Pgm1 (Phosphoglucomutase-1), Mus musculus (entries 1 to 288 of 577)

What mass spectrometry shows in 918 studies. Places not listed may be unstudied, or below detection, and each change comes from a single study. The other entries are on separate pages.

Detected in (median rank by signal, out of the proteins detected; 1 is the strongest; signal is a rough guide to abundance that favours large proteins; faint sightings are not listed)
- rectus femoris muscle; rank 19 of 2700 (1 study)
- quadriceps muscle; rank 34 of 3100 (3 studies, 30 to 65)
- extensor digitorum longus muscle; rank 36 of 3400 (2 studies, 21 to 51)
- muscle; rank 29 of 2200 (2 studies, 27 to 31)
- gastrocnemius muscle; rank 36 of 2700 (7 studies, 25 to 57)
- triceps brachii muscle; rank 40 of 2000 (1 study)
- skeletal muscle; rank 53 of 3000 (18 studies, middle half 37 to 95)
- flexor digitorum brevis muscle; rank 48 of 1700 (1 study)
- blood myeloid cells; rank 95 of 6000 (1 study)
- tibialis anterior muscle; rank 59 of 1900 (4 studies, 43 to 80)
- diaphragm; rank 120 of 6100 (1 study)
- heart infarct border zone; rank 95 of 2900 (1 study)
- subcutaneous adipose tissue; rank 140 of 6200 (2 studies, 110 to 180)
- lens fiber cells; rank 96 of 2300 (1 study)
- soleus muscle; rank 120 of 3500 (8 studies, middle half 80 to 190)
- spermatocytes; rank 180 of 7000 (1 study)
- B16 cells; rank 160 of 5600 (1 study)
- spinal cord stem cell cultures; rank 150 of 4900 (1 study)
- tendon; rank 120 of 3000 (2 studies, 13 to 240)
- lung fibroblasts; rank 200 of 7100 (1 study)
- liver; rank 160 of 4300 (98 studies, middle half 120 to 240)
- gonadal adipose tissue; rank 200 of 6400 (1 study)
- left atrium; rank 180 of 5300 (2 studies, 170 to 190)
- right atrium; rank 190 of 5500 (2 studies)
- alveolar type 2 cells; rank 160 of 3700 (1 study)
- subcutaneous white adipose tissue; rank 200 of 6100 (3 studies, 99 to 270)
- ventral tegmental area; rank 150 of 3200 (1 study)
- right ventricle; rank 190 of 4800 (4 studies, 130 to 450)
- midbrain; rank 190 of 5100 (1 study)
- Th2 cells; rank 230 of 7200 (2 studies, 200 to 260)
- nucleus pulposus; rank 180 of 4300 (1 study)
- left ventricle; rank 190 of 4600 (7 studies, 86 to 430)
- MH22a cells; rank 230 of 6300 (1 study)
- Th17 cells; rank 200 of 4600 (2 studies, 140 to 250)
- lymph node T cells; rank 250 of 7000 (1 study)
- brown adipose tissue; rank 190 of 3800 (12 studies, middle half 140 to 260)
- epididymal white adipose tissue; rank 210 of 4800 (5 studies, 37 to 320)
- thalamus; rank 220 of 5200 (2 studies, 190 to 250)
- peripheral nerve; rank 170 of 2900 (1 study)
- adipose tissue; rank 250 of 6500 (1 study)
- cancer-associated fibroblasts; rank 240 of 5500 (1 study)
- muscle-tendon junction; rank 190 of 3400 (1 study)
- heart left ventricle; rank 170 of 2500 (8 studies, middle half 110 to 200)
- N9 microglia; rank 280 of 6300 (1 study)
- neural retina; rank 290 of 6200 (2 studies, 180 to 410)
- heart; rank 220 of 3300 (39 studies, middle half 160 to 250)
- hypothalamus; rank 240 of 3900 (9 studies, middle half 210 to 320)
- cardiac outflow tract; rank 310 of 6200 (1 study)
- forebrain; rank 270 of 4700 (2 studies, 120 to 410)
- lens; rank 220 of 3100 (2 studies, 160 to 280)
- spinal cord; rank 230 of 3300 (6 studies, 160 to 630)
- gonadal white adipose tissue; rank 130 of 1000 (1 study)
- spermatogonia; rank 310 of 5900 (2 studies, 240 to 380)
- cortical thymic epithelial cells; rank 220 of 2900 (1 study)
- spinal cord neural stem cells; rank 300 of 5400 (1 study)
- visceral adipose tissue; rank 330 of 6300 (2 studies, 200 to 460)
- B16-F10 cells; rank 360 of 7400 (1 study)
- pericytes; rank 300 of 5000 (1 study)
- synovial fluid; rank 190 of 2000 (1 study)
- cortical astrocytes; rank 280 of 3900 (2 studies, 140 to 420)
- activated splenocytes; rank 320 of 5000 (1 study)
- prefrontal cortex; rank 340 of 5600 (4 studies, 270 to 380)
- proximal colon; rank 350 of 5900 (1 study)
- pancreatic cancer organoids; rank 330 of 5100 (1 study)
- reprogrammed hepatocytes; rank 290 of 3800 (1 study)
- embryonic heart ventricle; rank 100 of 500 (1 study)
- lung tumor; rank 330 of 5000 (2 studies, 230 to 440)
- cardiomyocytes; rank 190 of 1600 (4 studies, 130 to 400)
- medial forebrain bundle; rank 180 of 1500 (1 study)
- hepatocytes; rank 310 of 3900 (5 studies, 230 to 1400)
- ventral mesencephalon; rank 190 of 1500 (1 study)
- LLC cells; rank 380 of 5500 (1 study)
- skin fibroblasts; rank 380 of 5400 (1 study)
- Ba/F3 cells; rank 360 of 4900 (3 studies, 170 to 490)
- retina; rank 290 of 3000 (16 studies, middle half 130 to 320)
- sublingual gland; rank 340 of 3900 (1 study)
- bone marrow; rank 380 of 4400 (4 studies, 42 to 1000)
- lung neutrophils; rank 360 of 4000 (2 studies, 320 to 400)
- cortical cultures; rank 380 of 4200 (1 study)
- submandibular gland; rank 360 of 3900 (1 study)
- suprachiasmatic nucleus; rank 240 of 1500 (1 study)
- kidney; rank 430 of 4800 (28 studies, middle half 290 to 590)
- cecum; rank 410 of 4200 (1 study)
- mini-oocytes; rank 490 of 6000 (1 study)
- distal colon; rank 490 of 6000 (1 study)
- pancreas; rank 540 of 7000 (3 studies, 280 to 980)
- cytotoxic T cells; rank 530 of 6600 (5 studies, 280 to 700)
- striatum; rank 450 of 4700 (11 studies, middle half 340 to 610)
- forepaw; rank 380 of 3500 (1 study)
- thoracic aorta; rank 440 of 4400 (2 studies, 290 to 580)
- hippocampus; rank 420 of 4100 (46 studies, middle half 350 to 670)
- sciatic nerve; rank 490 of 5500 (6 studies, 230 to 590)
- brain; rank 440 of 4400 (46 studies, middle half 300 to 710)
- cortical cultures (Mus musculus with Human alphaherpesvirus 1); rank 420 of 4100 (1 study)
- ear dermis; rank 300 of 2000 (1 study)
- spinal cord macrophages; rank 610 of 8400 (1 study)
- posterior presomitic mesoderm; rank 580 of 7400 (1 study)
- cortex; rank 340 of 2500 (5 studies, 180 to 460)
- immortalized macrophages; rank 400 of 3400 (2 studies, 210 to 580)
- back skin dermis; rank 290 of 1900 (1 study)
- primary hepatocytes; rank 480 of 4900 (2 studies, 270 to 690)
- back skin; rank 410 of 3600 (1 study)
- granulosa cells; rank 390 of 3200 (1 study)
- olfactory bulb; rank 420 of 3600 (3 studies, 330 to 470)
- LM3 cells; rank 540 of 5800 (1 study)
- glomeruli; rank 700 of 9700 (1 study)
- BV-2 cells; rank 550 of 6000 (5 studies, 240 to 800)
- cerebellum; rank 430 of 3500 (12 studies, middle half 360 to 510)
- brainstem; rank 510 of 5000 (2 studies, 470 to 550)
- pancreatic islets; rank 550 of 5700 (6 studies, 240 to 790)
- E0771 cells; rank 570 of 6000 (1 study)
- dorsal root ganglion; rank 650 of 7900 (3 studies, 560 to 690)
- lacrimal gland; rank 280 of 1500 (1 study)
- frontal cortex; rank 490 of 4200 (3 studies, 490 to 740)
- blood progenitor cells; rank 690 of 8300 (1 study)
- brain interstitial fluid; rank 180 of 510 (1 study)
- colon; rank 470 of 3400 (11 studies, middle half 440 to 780)
- anterior presomitic mesoderm; rank 690 of 7500 (1 study)
- pulmonary artery smooth muscle cells; rank 380 of 2200 (1 study)
- aorta; rank 420 of 2800 (6 studies, 250 to 750)
- cultured microglia; rank 680 of 7000 (1 study)
- cerebral cortex; rank 540 of 4400 (16 studies, middle half 250 to 960)
- nucleus accumbens; rank 340 of 1700 (4 studies, 210 to 460)
- ileum; rank 510 of 3800 (2 studies, 210 to 810)
- somites; rank 720 of 7500 (1 study)
- kidney tubules; rank 650 of 6100 (2 studies, 590 to 720)
- TtT/GF cells; rank 380 of 2000 (1 study)
- preosteoclasts; rank 640 of 5600 (1 study)
- caudate putamen; rank 330 of 1500 (1 study)
- large intestine; rank 740 of 7300 (1 study)
- pancreatic epithelial cells; rank 640 of 5400 (1 study)
- medial prefrontal cortex; rank 430 of 2400 (1 study)
- cortico-hippocampal neurons; rank 540 of 3800 (1 study)
- NIH-3T3 cells; rank 580 of 4300 (9 studies, middle half 420 to 890)
- C2C12 cells; rank 690 of 6100 (2 studies, 480 to 900)
- prostate; rank 490 of 3100 (2 studies, 460 to 520)
- NCU10K cells; rank 540 of 3600 (1 study)
- corpus callosum; rank 650 of 5100 (2 studies, 420 to 890)
- astrocytes; rank 760 of 6800 (2 studies, 450 to 1100)
- bone marrow neutrophils; rank 570 of 3700 (4 studies, 380 to 1500)
- AML cells; rank 700 of 5600 (1 study)
- CD4+ T cells; rank 730 of 6100 (9 studies, middle half 700 to 800)
- peritoneal mast cells; rank 640 of 4700 (1 study)
- type II pneumocytes; rank 380 of 1600 (1 study)
- monocytic MDSCs; rank 410 of 1900 (1 study)
- EpH4 cells; rank 410 of 1800 (1 study)
- skeletal muscle fibers; rank 410 of 1800 (1 study)
- full-grown oocytes; rank 540 of 3200 (2 studies, 520 to 570)
- MEF cells; rank 690 of 5100 (1 study)
- tenocytes; rank 760 of 6200 (1 study)
- NSC-34 cells; rank 780 of 6300 (1 study)
- thymus; rank 870 of 7800 (3 studies, 550 to 1200)
- RAW264.7 cells; rank 620 of 3800 (6 studies, 440 to 1300)
- podocytes; rank 740 of 5500 (2 studies, 310 to 1200)
- pelvis; rank 790 of 6100 (1 study)
- liver sinusoidal endothelial cells; rank 820 of 6500 (1 study)
- gonadal white adipocytes; rank 890 of 7600 (1 study)
- testis; rank 760 of 5500 (8 studies, middle half 680 to 880)
- late 2-cell embryo; rank 740 of 5200 (2 studies, 670 to 820)
- BMA3.1A7 cells; rank 770 of 5500 (1 study)
- embryo head; rank 890 of 7400 (1 study)
- MIN6 cells; rank 790 of 5600 (2 studies, 330 to 1200)
- Hoxb8-FL cells; rank 540 of 2600 (1 study)
- ovary; rank 880 of 6900 (2 studies, 550 to 1200)
- MII oocytes; rank 770 of 5200 (3 studies, 480 to 780)
- lung; rank 790 of 5400 (20 studies, middle half 540 to 1000)
- sperm; rank 700 of 4200 (3 studies, 600 to 1100)
- fibroblasts; rank 860 of 6400 (2 studies, 430 to 1300)
- activated T cells; rank 520 of 2300 (1 study)
- neuroblastoma tumor; rank 980 of 8200 (2 studies, 580 to 1400)
- kidney (Mus musculus with Mouse kidney parvovirus); rank 500 of 2100 (1 study)
- Hoxb8-derived macrophages; rank 780 of 5100 (2 studies, 750 to 820)
- cultured hippocampal neurons; rank 730 of 4400 (1 study)
- head; rank 840 of 5800 (1 study)
- intestinal organoids; rank 750 of 4600 (3 studies, 400 to 860)
- activated CD4+ T cells; rank 760 of 4600 (2 studies, 570 to 950)
- IMG microglial cells; rank 1000 of 7700 (2 studies, 930 to 1100)
- small intestine; rank 820 of 5200 (3 studies, 320 to 1900)
- lineage-negative bone marrow cells; rank 720 of 4000 (1 study)
- T-cell blasts; rank 740 of 4100 (1 study)
- immortalized bone marrow-derived macrophages; rank 800 of 4800 (4 studies, 210 to 2000)
- hematopoietic progenitor cells; rank 940 of 6600 (1 study)
- late 1-cell embryo; rank 840 of 5200 (2 studies, 790 to 900)
- intestine; rank 920 of 6000 (4 studies, 160 to 1600)
- RIL-175 cells; rank 520 of 1900 (1 study)
- cerebrospinal fluid; rank 390 of 1100 (7 studies, 280 to 520)
- splenic red pulp macrophages; rank 950 of 6400 (1 study)
- CD8+ T cells; rank 960 of 6500 (15 studies, middle half 630 to 1300)
- C2C12 myotubes; rank 730 of 3700 (4 studies, 320 to 1200)
- cochlea; rank 430 of 1300 (1 study)
- C2C12 myoblasts; rank 500 of 1700 (1 study)
- rod photoreceptors; rank 390 of 1100 (1 study)
- forearm bone; rank 970 of 6400 (1 study)
- Y1 cells; rank 710 of 3400 (1 study)
- KPK cells; rank 740 of 3700 (1 study)
- saliva; rank 640 of 2700 (1 study)
- cortical GFP-negative cells; rank 770 of 3900 (2 studies, 620 to 910)
- mammary tumor cells; rank 640 of 2800 (2 studies, 640 to 650)
- stomach; rank 1100 of 7700 (3 studies, 930 to 1200)
- circle of Willis; rank 780 of 4000 (1 study)
- blood plasma; rank 440 of 1300 (4 studies, 250 to 710)
- MPC3 cells; rank 630 of 2500 (1 study)
- 3T3-L1 adipocytes; rank 680 of 3000 (1 study)
- kidney cortex; rank 530 of 1800 (1 study)
- urine; rank 460 of 1300 (2 studies, 250 to 670)
- blood serum; rank 330 of 680 (2 studies, 300 to 360)
- spleen T cells; rank 740 of 3300 (1 study)
- natural killer cells; rank 860 of 4600 (2 studies, 680 to 1000)
- hippocampal slice culture; rank 540 of 1800 (1 study)
- MutuDC cells; rank 1000 of 6400 (1 study)
- marginal zone B cells; rank 910 of 4900 (1 study)
- γδT17 cells; rank 1000 of 6100 (1 study)
- splenic marginal zone B cells; rank 910 of 4900 (1 study)
- mixed forebrain culture; rank 760 of 3300 (1 study)
- spleen; rank 1100 of 6600 (9 studies, middle half 740 to 2000)
- aortic arch; rank 590 of 1900 (2 studies, 520 to 650)
- dendritic cells; rank 320 of 560 (1 study)
- 2-cell embryo; rank 580 of 1800 (2 studies, 470 to 690)
- 4-cell embryo; rank 560 of 1700 (4 studies, 330 to 740)
- 8-cell embryo; rank 590 of 1900 (4 studies, 350 to 720)
- blood plasma (Mus musculus with Candida albicans); rank 290 of 450 (1 study)
- dorsal root ganglion macrophages; rank 580 of 1900 (1 study)
- colon (Mus musculus with Citrobacter rodentium); rank 930 of 4700 (1 study)
- germinal vesicle oocytes; rank 830 of 3800 (2 studies, 740 to 930)
- T cells; rank 970 of 5100 (4 studies, 490 to 1600)
- neural progenitor cells; rank 660 of 2400 (3 studies, 560 to 2200)
- muscle stem cells; rank 1000 of 5900 (2 studies, 840 to 1200)
- paw skin; rank 1100 of 6900 (2 studies, 1100 to 1200)
- preMegE bone marrow progenitors; rank 900 of 4200 (1 study)
- trachea; rank 490 of 1300 (1 study)
- 1-cell embryo; rank 620 of 2000 (2 studies, 490 to 750)
- blood basophils; rank 840 of 3700 (1 study)
- lymph node fibroblastic reticular cells; rank 730 of 2800 (1 study)
- brain endothelial cells; rank 980 of 4900 (4 studies, 760 to 1200)
- small mesenteric artery; rank 460 of 1100 (1 study)
- cortical neurons (Mus musculus with West Nile virus); rank 980 of 4800 (1 study)
- spleen B cells; rank 1100 of 5900 (2 studies, 960 to 1200)
- embryo; rank 1000 of 5400 (2 studies, 610 to 1500)
- dentate gyrus granule cell layer; rank 880 of 3700 (1 study)
- GT1-7 cells; rank 880 of 3700 (1 study)
- neural stem cells; rank 920 of 4000 (3 studies, 320 to 1500)
- leukemia stem cells; rank 1100 of 6100 (2 studies, 650 to 1600)
- cone photoreceptors; rank 490 of 1100 (1 study)
- calvaria; rank 980 of 4600 (1 study)
- bEnd.3 cells; rank 1100 of 5300 (2 studies, 1000 to 1100)
- femur; rank 1200 of 6200 (1 study)
- microglia; rank 1100 of 5600 (10 studies, middle half 860 to 1600)
- activated B cells; rank 1300 of 7800 (2 studies, 1200 to 1400)
- B cells; rank 1200 of 6000 (3 studies, 1100 to 1800)
- hippocampal CA pyramidal cell layer; rank 920 of 3800 (1 study)
- Hoxb8-derived neutrophils; rank 950 of 3900 (1 study)
- tail tendon; rank 730 of 2300 (1 study)
- lung tumor-derived cells; rank 650 of 1800 (1 study)
- iKras PDAC cells; rank 1100 of 5100 (1 study)
- Paneth cells (Mus musculus with Salmonella enterica); rank 1000 of 4600 (1 study)
- Purkinje cells; rank 790 of 2600 (1 study)
- colon epithelial cells; rank 1100 of 4700 (5 studies, 580 to 1600)
- cornea; rank 520 of 1100 (1 study)
- naive CD4+ T cells; rank 920 of 3500 (4 studies, 410 to 1000)
- motor cortex; rank 720 of 2100 (1 study)
- abscess interface (Mus musculus with Staphylococcus aureus); rank 750 of 2200 (1 study)
- Pfa1 cells; rank 1000 of 4100 (1 study)
- jejunum; rank 1100 of 4500 (4 studies, 290 to 1700)
- middle cerebral artery; rank 530 of 1100 (1 study)
- blastocyst; rank 1100 of 4200 (5 studies, 230 to 1400)
- colon absorptive progenitor cells; rank 660 of 1600 (1 study)
- metaphase II oocytes; rank 660 of 1600 (1 study)
- peritoneal exudate cells; rank 1100 of 4700 (1 study)
- hematopoietic stem cells; rank 640 of 1500 (3 studies, 290 to 1100)
- bone marrow-derived dendritic cells; rank 890 of 2900 (2 studies, 840 to 940)
- oocytes; rank 890 of 2800 (6 studies, 180 to 2400)
- colonic mucus; rank 650 of 1500 (1 study)
- alveolar macrophages; rank 1100 of 4000 (1 study)
- RAW264.7 cells (Mus musculus with Streptococcus suis); rank 900 of 2800 (1 study)
- kidney glomerulus; rank 1600 of 8800 (1 study)
- cortical neurons; rank 1200 of 5200 (8 studies, middle half 1000 to 1800)
- morula; rank 840 of 2400 (4 studies, 530 to 1700)
- skin; rank 880 of 2600 (4 studies, 680 to 1100)
- round spermatids; rank 1300 of 6100 (2 studies, 900 to 1800)
- calvarial osteoblasts; rank 1200 of 4800 (1 study)
- ascites; rank 660 of 1500 (2 studies, 600 to 720)
- splenic CD4+ T cells; rank 710 of 1700 (1 study)
- oocytes and preimplantation embryos; rank 890 of 2600 (1 study)
- primary neurons; rank 1700 of 9200 (1 study)
- Paneth cells; rank 1200 of 4600 (1 study)
- colon enterocytes; rank 680 of 1500 (1 study)
- bone marrow-derived macrophages; rank 1000 of 3600 (11 studies, middle half 720 to 1100)
- neocortex; rank 1300 of 5100 (1 study)